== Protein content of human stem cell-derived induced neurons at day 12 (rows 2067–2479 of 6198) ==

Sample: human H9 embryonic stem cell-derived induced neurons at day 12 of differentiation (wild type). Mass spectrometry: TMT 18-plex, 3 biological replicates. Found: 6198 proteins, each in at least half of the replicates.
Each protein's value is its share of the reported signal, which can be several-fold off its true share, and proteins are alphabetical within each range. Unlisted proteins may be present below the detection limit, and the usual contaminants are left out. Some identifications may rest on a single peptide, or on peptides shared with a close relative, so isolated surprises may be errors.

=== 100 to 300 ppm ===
* AACS Acetoacetyl-CoA synthetase
* ACAD8 Isobutyryl-CoA dehydrogenase, mitochondrial
* ACADS Short-chain specific acyl-CoA dehydrogenase, mitochondrial
* ACO1 Cytoplasmic aconitate hydratase
* AIMP1 Aminoacyl tRNA synthase complex-interacting multifunctional protein 1
* ALDH16A1 Aldehyde dehydrogenase family 16 member A1
* ALKBH5 RNA demethylase ALKBH5
* ALMS1 Centrosome-associated protein ALMS1
* APLP1 Amyloid beta precursor like protein 1
* APRT Adenine phosphoribosyltransferase
* ARFGAP2 ADP-ribosylation factor GTPase-activating protein 2
* ARL2BP ADP-ribosylation factor-like protein 2-binding protein
* ARMCX2 Armadillo repeat-containing X-linked protein 2
* BCAP31 B-cell receptor-associated protein 31
* BUD13 BUD13 homolog
* C2orf49 Ashwin
* CAD Multifunctional protein CAD
* CADM1 Cell adhesion molecule 1
* CAMSAP2 Calmodulin-regulated spectrin-associated protein 2
* CAPN2 Calpain-2 catalytic subunit
* CASP6 Caspase-6
* CCDC47 PAT complex subunit CCDC47
* CDC16 Cell division cycle protein 16 homolog
* CDK16 Cyclin-dependent kinase 16
* CDK2 Cyclin-dependent kinase 2
* CEBPZ CCAAT/enhancer-binding protein zeta
* CELSR3 Cadherin EGF LAG seven-pass G-type receptor 3
* CHD2 Chromodomain-helicase-DNA-binding protein 2
* CNTFR Ciliary neurotrophic factor receptor subunit alpha
* COPG2 Coatomer subunit gamma-2
* COQ9 Ubiquinone biosynthesis protein COQ9, mitochondrial
* CPPED1 Serine/threonine-protein phosphatase CPPED1
* CRKL Crk-like protein
* CRYZL1 Quinone oxidoreductase-like protein 1
* CSNK1E Casein kinase I isoform epsilon
* DCTN3 Dynactin subunit 3
* DDOST Dolichyl-diphosphooligosaccharide--protein glycosyltransferase 48 kDa subunit
* DDX56 Probable ATP-dependent RNA helicase DDX56
* DHRS4 Dehydrogenase/reductase SDR family member 4
* DNAJC11 DnaJ homolog subfamily C member 11
* DNAJC12 DnaJ homolog subfamily C member 12
* EHMT2 Histone-lysine N-methyltransferase EHMT2
* EIF2B4 Translation initiation factor eIF2B subunit delta
* ERC2 ERC protein 2
* EVI5L EVI5-like protein
* EXOC7 Exocyst complex component 7
* FKBP5 Peptidyl-prolyl cis-trans isomerase FKBP5
* FNBP1 Formin-binding protein 1
* GALNS N-acetylgalactosamine-6-sulfatase
* GCA Grancalcin
* GNA13 Guanine nucleotide-binding protein subunit alpha-13
* GNG5 Guanine nucleotide-binding protein G(I)/G(S)/G(O) subunit gamma-5
* GPC1 Glypican-1
* GPSM1 G-protein-signaling modulator 1
* GRHPR Glyoxylate reductase/hydroxypyruvate reductase
* GSDME Gasdermin-E
* GTF3C5 General transcription factor 3C polypeptide 5
* H6PD GDH/6PGL endoplasmic bifunctional protein
* HEXIM1 Protein HEXIM1
* HNRNPDL Heterogeneous nuclear ribonucleoprotein D-like
* HSPA2 Heat shock-related 70 kDa protein 2
* IPO4 Importin-4
* KCTD3 BTB/POZ domain-containing protein KCTD3
* KDM5A Lysine-specific demethylase 5A
* KIF3A Kinesin-like protein KIF3A
* KMT2D Histone-lysine N-methyltransferase 2D
* KNTC1 Kinetochore-associated protein 1
* LAS1L Ribosomal biogenesis protein LAS1L
* LDAH Lipid droplet-associated hydrolase
* LMAN2 Vesicular integral-membrane protein VIP36
* LRBA Lipopolysaccharide-responsive and beige-like anchor protein
* MAP2K6 Dual specificity mitogen-activated protein kinase kinase 6
* MCM5 DNA replication licensing factor MCM5
* MORF4L1 Mortality factor 4-like protein 1
* MRPL13 Large ribosomal subunit protein uL13m
* MRPL23 Large ribosomal subunit protein uL23m
* MRPL4 Large ribosomal subunit protein uL4m
* MSI2 RNA-binding protein Musashi homolog 2
* NAP1L1 Nucleosome assembly protein 1-like 1
* NDUFA7 NADH dehydrogenase [ubiquinone] 1 alpha subcomplex subunit 7
* NELFA Negative elongation factor A
* NSMCE3 Non-structural maintenance of chromosomes element 3 homolog
* NSUN5 28S rRNA (cytosine-C(5))-methyltransferase
* NTPCR Cancer-related nucleoside-triphosphatase
* NUDCD3 NudC domain-containing protein 3
* NUDT3 Diphosphoinositol polyphosphate phosphohydrolase 1
* OCRL Inositol polyphosphate 5-phosphatase OCRL
* PAFAH1B3 Platelet-activating factor acetylhydrolase IB subunit alpha1
* PAIP1 Polyadenylate-binding protein-interacting protein 1
* PAK1IP1 p21-activated protein kinase-interacting protein 1
* PCBP1 Poly(rC)-binding protein 1
* PCCB Propionyl-CoA carboxylase beta chain, mitochondrial
* PCDHB2 Protocadherin beta-2
* PCGF2 Polycomb group RING finger protein 2
* PDAP1 28 kDa heat- and acid-stable phosphoprotein
* PDK3 [Pyruvate dehydrogenase (acetyl-transferring)] kinase isozyme 3, mitochondrial
* PHKB Phosphorylase b kinase regulatory subunit beta
* PIGS GPI-anchor transamidase component PIGS
* PITPNA Phosphatidylinositol transfer protein alpha isoform
* PLGRKT Plasminogen receptor (KT)
* PLIN3 Perilipin-3
* PLOD1 Procollagen-lysine,2-oxoglutarate 5-dioxygenase 1
* PLXNA1 Plexin-A1
* PNP Purine nucleoside phosphorylase
* POLR1E DNA-directed RNA polymerase I subunit RPA49
* PPP1CC Serine/threonine-protein phosphatase PP1-gamma catalytic subunit
* PPP2R2A Serine/threonine-protein phosphatase 2A 55 kDa regulatory subunit B alpha isoform
* PRIM2 DNA primase large subunit
* PRKCE Protein kinase C epsilon type
* PSMA3 Proteasome subunit alpha type-3
* PSMA4 Proteasome subunit alpha type-4
* PSMC2 26S proteasome regulatory subunit 7
* RAB1B Ras-related protein Rab-1B
* RAB5B Ras-related protein Rab-5B
* RAB5C Ras-related protein Rab-5C
* RAC1 Ras-related C3 botulinum toxin substrate 1
* RALBP1 RalA-binding protein 1
* RANBP3 Ran-binding protein 3
* RASA1 Ras GTPase-activating protein 1
* RBM15B Putative RNA-binding protein 15B
* RBM19 Probable RNA-binding protein 19
* RBM6 RNA-binding protein 6
* RCC1 Regulator of chromosome condensation
* RDX Radixin
* RMC1 Regulator of MON1-CCZ1 complex
* RPS9 Small ribosomal subunit protein uS4
* RRM2 Ribonucleoside-diphosphate reductase subunit M2
* SAP18 Histone deacetylase complex subunit SAP18
* SCAF1 Splicing factor, arginine/serine-rich 19
* SCFD1 Sec1 family domain-containing protein 1
* SCG2 Secretogranin-2
* SEC13 Protein SEC13 homolog
* SEC24A Protein transport protein Sec24A
* SERPINI1 Neuroserpin
* SF3A3 Splicing factor 3A subunit 3
* SFRP1 Secreted frizzled-related protein 1
* SH3RF1 E3 ubiquitin-protein ligase SH3RF1
* SKIC8 Superkiller complex protein 8
* SMG1 Serine/threonine-protein kinase SMG1
* SMG8 Nonsense-mediated mRNA decay factor SMG8
* SNX29 Sorting nexin-29
* SNX5 Sorting nexin-5
* SORCS2 VPS10 domain-containing receptor SorCS2
* STAU1 Double-stranded RNA-binding protein Staufen homolog 1
* SYNE1 Nesprin-1
* SYNRG Synergin gamma
* TANC2 Protein TANC2
* TANK TRAF family member-associated NF-kappa-B activator
* TARS2 Threonine--tRNA ligase, mitochondrial
* TBCE Tubulin-specific chaperone E
* THOC5 THO complex subunit 5
* TIA1 Cytotoxic granule associated RNA binding protein TIA1
* TMCC2 Transmembrane and coiled-coil domains protein 2
* TMEM115 Transmembrane protein 115
* TMX4 Thioredoxin-related transmembrane protein 4
* TOMM34 Mitochondrial import receptor subunit TOM34
* TRAPPC13 Trafficking protein particle complex subunit 13
* TRHDE Thyrotropin-releasing hormone-degrading ectoenzyme
* TRIM2 Tripartite motif-containing protein 2
* TSC1 Hamartin
* TTC33 Tetratricopeptide repeat protein 33
* TTLL12 Tubulin--tyrosine ligase-like protein 12
* TWF2 Twinfilin-2
* TXNL1 Thioredoxin-like protein 1
* UGDH UDP-glucose 6-dehydrogenase
* VPS41 Vacuolar protein sorting-associated protein 41 homolog
* WDHD1 WD repeat and HMG-box DNA-binding protein 1
* XAB2 Pre-mRNA-splicing factor SYF1
* ZBTB10 Zinc finger and BTB domain-containing protein 10
* ZC3H4 Zinc finger CCCH domain-containing protein 4
* ZFYVE16 Zinc finger FYVE domain-containing protein 16
* ZNF280C Zinc finger protein 280C
* ZNF609 Zinc finger protein 609
* ZPR1 Zinc finger protein ZPR1
* ZWILCH Protein zwilch homolog

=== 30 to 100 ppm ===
* AAK1 AP2-associated protein kinase 1
* AARS2 Alanine--tRNA ligase, mitochondrial
* ABAT 4-aminobutyrate aminotransferase, mitochondrial
* ACAA2 3-ketoacyl-CoA thiolase, mitochondrial
* ACSL1 Long-chain-fatty-acid--CoA ligase 1
* ACTR2 Actin-related protein 2
* ADAM10 Disintegrin and metalloproteinase domain-containing protein 10
* ADGRG1 Adhesion G-protein coupled receptor G1
* ADSL Adenylosuccinate lyase
* AFF4 AF4/FMR2 family member 4
* AKAP1 A-kinase anchor protein 1, mitochondrial
* ALDH3A2 Aldehyde dehydrogenase family 3 member A2
* ANKFY1 Rabankyrin-5
* ANKS1A Ankyrin repeat and SAM domain-containing protein 1A
* ARHGEF11 Rho guanine nucleotide exchange factor 11
* ARID4B AT-rich interactive domain-containing protein 4B
* ARMCX3 Armadillo repeat-containing X-linked protein 3
* ARMH3 Armadillo-like helical domain-containing protein 3
* ATL1 Atlastin-1
* ATL2 Atlastin-2
* BCAP29 B-cell receptor-associated protein 29
* BCAR1 Breast cancer anti-estrogen resistance protein 1
* BLZF1 Golgin-45
* BOP1 Ribosome biogenesis protein BOP1
* BSN Protein bassoon
* BUB3 Mitotic checkpoint protein BUB3
* C9orf78 Splicing factor C9orf78
* CACNA2D2 Voltage-dependent calcium channel subunit alpha-2/delta-2
* CALB1 Calbindin
* CAMK2D Calcium/calmodulin-dependent protein kinase type II subunit delta
* CAPN1 Calpain-1 catalytic subunit
* CBX8 Chromobox protein homolog 8
* CCDC88B Coiled-coil domain-containing protein 88B
* CCDC97 Coiled-coil domain-containing protein 97
* CDK12 Cyclin-dependent kinase 12
* CDK13 Cyclin-dependent kinase 13
* CDKN1B Cyclin-dependent kinase inhibitor 1B
* CDKN2AIP CDKN2A-interacting protein
* CENPB Major centromere autoantigen B
* CEP250 Centrosome-associated protein CEP250
* CLMN Calmin
* COIL Coilin
* CPD Carboxypeptidase D
* CSNK2A2 Casein kinase II subunit alpha'
* CYCS Cytochrome c
* DBT Lipoamide acyltransferase component of branched-chain alpha-keto acid dehydrogenase complex, mitochondrial
* DCP1B mRNA-decapping enzyme 1B
* DCXR L-xylulose reductase
* DHTKD1 2-oxoadipate dehydrogenase complex component E1
* DHX16 Pre-mRNA-splicing factor ATP-dependent RNA helicase DHX16
* DIS3 Exosome complex exonuclease RRP44
* DMAC2L ATP synthase subunit s, mitochondrial
* DMAP1 DNA methyltransferase 1-associated protein 1
* DNAH3 Dynein axonemal heavy chain 3
* DNAJC19 Mitochondrial import inner membrane translocase subunit TIM14
* DNTTIP2 Deoxynucleotidyltransferase terminal-interacting protein 2
* DTD1 D-aminoacyl-tRNA deacylase 1
* EHD1 EH domain-containing protein 1
* EIF2A Eukaryotic translation initiation factor 2A
* EIF2B3 Translation initiation factor eIF2B subunit gamma
* EIF2B5 Translation initiation factor eIF2B subunit epsilon
* EMC2 ER membrane protein complex subunit 2
* EMSY BRCA2-interacting transcriptional repressor EMSY
* EP300 Histone acetyltransferase p300
* EP400 E1A-binding protein p400
* EPB41L1 Band 4.1-like protein 1
* ESF1 ESF1 homolog
* EXOC2 Exocyst complex component 2
* FAM50A Protein FAM50A
* FBL rRNA 2'-O-methyltransferase fibrillarin
* FBLL1 RNA 2'-O-methyltransferase FBLL1
* FDPS Farnesyl pyrophosphate synthase
* FKBPL FK506-binding protein-like
* FNDC3A Fibronectin type-III domain-containing protein 3A
* FSD1 Fibronectin type III and SPRY domain-containing protein 1
* GABPA GA-binding protein alpha chain
* GALNT16 Polypeptide N-acetylgalactosaminyltransferase 16
* GCC2 GRIP and coiled-coil domain-containing protein 2
* GDAP2 Ganglioside-induced differentiation-associated protein 2
* GEMIN5 Gem-associated protein 5
* GGH Gamma-glutamyl hydrolase
* GK Glycerol kinase
* GNL3 Guanine nucleotide-binding protein-like 3
* GRM2 Metabotropic glutamate receptor 2
* GSR Glutathione reductase, mitochondrial
* GSTM3 Glutathione S-transferase Mu 3
* HEXB Beta-hexosaminidase subunit beta
* HMGCL Hydroxymethylglutaryl-CoA lyase, mitochondrial
* HMGXB4 HMG domain-containing protein 4
* HRAS GTPase HRas
* IDI1 Isopentenyl-diphosphate Delta-isomerase 1
* IFT81 Intraflagellar transport protein 81 homolog
* IGDCC3 Immunoglobulin superfamily DCC subclass member 3
* IGFBP2 Insulin-like growth factor-binding protein 2
* INTS13 Integrator complex subunit 13
* INTS9 Integrator complex subunit 9
* ISCU Iron-sulfur cluster assembly enzyme ISCU
* ISG20L2 Interferon-stimulated 20 kDa exonuclease-like 2
* ISY1 Pre-mRNA-splicing factor ISY1 homolog
* KIF3B Kinesin-like protein KIF3B
* KMT2C Histone-lysine N-methyltransferase 2C
* LAMP2 Lysosome-associated membrane glycoprotein 2
* LARP4 La-related protein 4
* LARP4B La-related protein 4B
* LARP7 La-related protein 7
* LIMD2 LIM domain-containing protein 2
* LIN28B Protein lin-28 homolog B
* LPP Lipoma-preferred partner
* MAGED2 Melanoma-associated antigen D2
* MAPK14 Mitogen-activated protein kinase 14
* MAPKAPK2 MAP kinase-activated protein kinase 2
* MED24 Mediator of RNA polymerase II transcription subunit 24
* MFN2 Mitofusin-2
* MMS19 MMS19 nucleotide excision repair protein homolog
* MPP7 MAGUK p55 subfamily member 7
* MRPL11 Large ribosomal subunit protein uL11m
* MRPL47 Large ribosomal subunit protein uL29m
* MRPS18A Large ribosomal subunit protein mL66
* MRPS34 Small ribosomal subunit protein mS34
* MTAP F8WES2_HUMAN S-methyl-5'-thioadenosine phosphorylase
* MTCH1 Mitochondrial carrier homolog 1
* MYDGF Myeloid-derived growth factor
* MYO9A Unconventional myosin-IXa
* N4BP1 NEDD4-binding protein 1
* NARS1 Asparagine--tRNA ligase, cytoplasmic
* NCOA5 Nuclear receptor coactivator 5
* NDRG3 Protein NDRG3
* NDUFB10 NADH dehydrogenase [ubiquinone] 1 beta subcomplex subunit 10
* NDUFB7 NADH dehydrogenase [ubiquinone] 1 beta subcomplex subunit 7
* NEK7 Serine/threonine-protein kinase Nek7
* NIBAN2 Protein Niban 2
* NMT2 Glycylpeptide N-tetradecanoyltransferase 2
* NOP14 Nucleolar protein 14
* NRP1 Neuropilin-1
* NRXN2 Neurexin-2
* NSRP1 Nuclear speckle splicing regulatory protein 1
* NT5C3B 7-methylguanosine phosphate-specific 5'-nucleotidase
* NUFIP2 FMR1-interacting protein NUFIP2
* NUP50 Nuclear pore complex protein Nup50
* PBXIP1 Pre-B-cell leukemia transcription factor-interacting protein 1
* PCDH9 Protocadherin-9
* PCYOX1L Prenylcysteine oxidase 1-like
* PDE4DIP Myomegalin
* PDLIM4 PDZ and LIM domain protein 4
* PDXDC1 Pyridoxal-dependent decarboxylase domain-containing protein 1
* PEX19 Peroxisomal biogenesis factor 19
* PGLS 6-phosphogluconolactonase
* PIKFYVE 1-phosphatidylinositol 3-phosphate 5-kinase
* PITHD1 PITH domain-containing protein 1
* PLCB3 1-phosphatidylinositol 4,5-bisphosphate phosphodiesterase beta-3
* PLEKHM2 Pleckstrin homology domain-containing family M member 2
* PLPPR3 Phospholipid phosphatase-related protein type 3
* PLXNB1 Plexin-B1
* PMEL Melanocyte protein PMEL
* PNPLA4 Patatin-like phospholipase domain-containing protein 4
* POFUT2 GDP-fucose protein O-fucosyltransferase 2
* POLG DNA polymerase subunit gamma-1
* PPHLN1 Periphilin-1
* PPM1B Protein phosphatase 1B
* PRKAR1A cAMP-dependent protein kinase type I-alpha regulatory subunit
* PRPF3 U4/U6 small nuclear ribonucleoprotein Prp3
* PRR12 Proline-rich protein 12
* PSMD14 26S proteasome non-ATPase regulatory subunit 14
* PTGES3 Prostaglandin E synthase 3
* PTPRF Receptor-type tyrosine-protein phosphatase F
* PTRHD1 Putative peptidyl-tRNA hydrolase PTRHD1
* RAB6A Ras-related protein Rab-6A
* RALGAPA1 Ral GTPase-activating protein subunit alpha-1
* RIF1 Telomere-associated protein RIF1
* RPS15 Small ribosomal subunit protein uS19
* RPS17 Small ribosomal subunit protein eS17
* RPS6KA2 Ribosomal protein S6 kinase alpha-2
* RPS6KB1 Ribosomal protein S6 kinase beta-1
* RSBN1L Lysine-specific demethylase RSBN1L
* RUNX1T1 Protein CBFA2T1
* SAMHD1 Deoxynucleoside triphosphate triphosphohydrolase SAMHD1
* SAP130 Histone deacetylase complex subunit SAP130
* SBDS Ribosome maturation protein SBDS
* SDC2 Syndecan-2
* SEC23A Protein transport protein Sec23A
* SEC24D Protein transport protein Sec24D
* SEL1L Protein sel-1 homolog 1
* SETD2 Histone-lysine N-methyltransferase SETD2
* SETDB1 Histone-lysine N-methyltransferase SETDB1
* SH3BGRL3 SH3 domain-binding glutamic acid-rich-like protein 3
* SHF H0YLM1_HUMAN SH2 domain-containing adapter protein F
* SLC38A10 Solute carrier family 38 member 10
* SMIM12 Small integral membrane protein 12
* SNRNP27 U4/U6.U5 small nuclear ribonucleoprotein 27 kDa protein
* SNRNP40 U5 small nuclear ribonucleoprotein 40 kDa protein
* SOS1 Son of sevenless homolog 1
* SOX11 Transcription factor SOX-11
* SPDL1 Protein Spindly
* SQLE Squalene monooxygenase
* SRC Proto-oncogene tyrosine-protein kinase Src
* SRR Serine racemase
* STUB1 E3 ubiquitin-protein ligase CHIP
* STX2 Syntaxin-2
* STXBP3 Syntaxin-binding protein 3
* SUMF2 Inactive C-alpha-formylglycine-generating enzyme 2
* TASOR2 Protein TASOR 2
* TBL2 Transducin beta-like protein 2
* TBL3 Transducin beta-like protein 3
* TLE3 Transducin-like enhancer protein 3
* TM9SF3 Transmembrane 9 superfamily member 3
* TMED9 Transmembrane emp24 domain-containing protein 9
* TMEM205 Transmembrane protein 205
* TNIK TRAF2 and NCK-interacting protein kinase
* TRAK1 Trafficking kinesin-binding protein 1
* TRAPPC6B Trafficking protein particle complex subunit 6B
* TRUB1 Pseudouridylate synthase TRUB1
* TUBB4A Tubulin beta-4A chain
* UBN2 Ubinuclein-2
* UBR1 E3 ubiquitin-protein ligase UBR1
* UMPS Uridine 5'-monophosphate synthase
* UROD Uroporphyrinogen decarboxylase
* USP15 Ubiquitin carboxyl-terminal hydrolase 15
* UTRN Utrophin
* VMA12 Vacuolar ATPase assembly protein VMA12
* VPS11 Vacuolar protein sorting-associated protein 11 homolog
* VPS50 Syndetin
* VTI1B Vesicle transport through interaction with t-SNAREs homolog 1B
* VWA8 von Willebrand factor A domain-containing protein 8
* WDFY3 WD repeat and FYVE domain-containing protein 3
* WDR12 Ribosome biogenesis protein WDR12
* WDR19 WD repeat-containing protein 19
* WDR47 WD repeat-containing protein 47
* WDR6 tRNA (34-2'-O)-methyltransferase regulator WDR6
* WDR75 WD repeat-containing protein 75
* WFS1 Wolframin
* WIPI2 WD repeat domain phosphoinositide-interacting protein 2
* WIZ Protein Wiz
* XPO5 Exportin-5
* ZC3H13 Zinc finger CCCH domain-containing protein 13
* ZCCHC8 Zinc finger CCHC domain-containing protein 8
* ZNF598 E3 ubiquitin-protein ligase ZNF598
* ZNF618 Zinc finger protein 618
* ZZEF1 Zinc finger ZZ-type and EF-hand domain-containing protein 1